# T-box transcription factor TBX1 (Tbx1), Mus musculus

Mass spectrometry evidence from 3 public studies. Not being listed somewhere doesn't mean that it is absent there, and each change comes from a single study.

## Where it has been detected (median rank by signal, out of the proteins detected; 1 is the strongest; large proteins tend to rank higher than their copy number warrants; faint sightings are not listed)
diaphragm; no. 4200 of 6100 (1 study)

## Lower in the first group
sorted male germ cells from mouse testis; zygotene vs leptotene spermatocytes: 4.6x (n=3)
testes of postnatal day 14 mice; Stra8-Cre Rnu11 (U11 snRNA) knockout vs control: 1.6x (n=3)